Neurospora crassa NCU02136, Transaldolase [Q7SE40]

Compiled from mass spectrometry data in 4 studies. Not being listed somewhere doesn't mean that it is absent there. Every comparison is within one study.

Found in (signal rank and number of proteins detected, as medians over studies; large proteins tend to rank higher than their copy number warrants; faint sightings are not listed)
* conidia	no. 9 of 3600 (1 study)
* mycelium	no. 38 of 3600 (1 study)
* cultured cells	no. 40 of 3200 (2 studies, 21 to 58)

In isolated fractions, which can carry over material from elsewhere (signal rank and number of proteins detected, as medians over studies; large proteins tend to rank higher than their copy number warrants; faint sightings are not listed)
* cultured cells, secretome	no. 3 of 30 (1 study)